Title: POSTN – Uncharacterized protein in Cavia porcellus

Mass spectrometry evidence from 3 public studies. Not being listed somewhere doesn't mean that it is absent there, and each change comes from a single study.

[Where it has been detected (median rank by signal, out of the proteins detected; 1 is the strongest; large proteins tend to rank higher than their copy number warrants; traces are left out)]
sclera [no. 100 of 6100 (1 study)]
cochlea [no. 460 of 1300 (1 study)]
choroid [no. 2100 of 6700 (1 study)]

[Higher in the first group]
left ventricle free wall of guinea pig hearts | aortic constriction plus isoproterenol heart failure vs sham control | 1.9× (n=4)